proC-1 Pyrroline-5-carboxylate reductase, Pseudomonas putida

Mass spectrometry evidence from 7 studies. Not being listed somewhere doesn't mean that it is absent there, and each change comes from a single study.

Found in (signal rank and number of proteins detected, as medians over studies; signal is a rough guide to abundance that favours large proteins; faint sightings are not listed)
- cultured cells — no. 240 of 1800 (7 studies, 36 to 910)

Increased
- Pseudomonas putida KT2440 isoprenol-producing CRISPRi strains; CRISPRi of PP_0812, PP_0815 vs control strain: 23× (n=3)
- Pseudomonas putida KT2440 isoprenol-producing CRISPRi strains; CRISPRi of PP_0812, PP_1769 vs control strain: 6.9× (n=3)
- Pseudomonas putida KT2440 isoprenol-producing CRISPRi strains; CRISPRi of PP_0812, PP_4189 vs control strain: 13× (n=3)
- Pseudomonas putida KT2440 isoprenol-producing CRISPRi strains; CRISPRi of PP_0813, PP_0814, PP_1769 vs control strain: 13× (n=3); this study has 3 more such comparisons

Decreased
- engineered Pseudomonas putida KT2440 strain 2162 cells; gacA deletion vs parent strain: quantified only in parent 2162 (n=4)
- Pseudomonas putida KT2440 wild-type strain cultures; acetate vs glucose as carbon source: 3.5× (n=3)
- Pseudomonas putida KT2440 wild-type strain cultures; glucose with acetate vs glucose alone: 1.7× (n=3)
- cells of engineered Pseudomonas putida KT2440 strains; evolved strain LSM1 vs parental strain JE3692, both in glucose minimal medium: 8.7× (n=4)
- cells of engineered Pseudomonas putida KT2440 strains; evolved strain LSM1 vs parental strain JE3692, both in high sugar mixture medium: 40× (n=4)
- cells of engineered Pseudomonas putida KT2440 strains; high sugar mixture vs glucose minimal medium, evolved strain LSM1: 3.4× (n=4)
- Pseudomonas putida KT2440 wild-type cells carrying plasmid pTE518; 1 g/L isoprenol vs glucose: 2× (n=2)
- Pseudomonas putida KT2440 wild-type cells carrying plasmid pTE518; 2 g/L isoprenol vs glucose: 2.1× (n=2)
- Pseudomonas putida KT2440 engineered strain 2595; 48 h vs 8 h in tubes: 1.6× (n=3)
- genome-reduced Pseudomonas putida KT2440 SEM1.4 cells grown on acetate minimal medium; acetate-evolved clone vs parental strain, both grown in 100 mM acetate: quantified only in Parental (n=4)
- genome-reduced Pseudomonas putida KT2440 SEM1.4 cells grown on acetate minimal medium; gacA E197K and fabB L77P double mutant vs parental strain, both grown in 100 mM acetate: quantified only in Parental (n=4)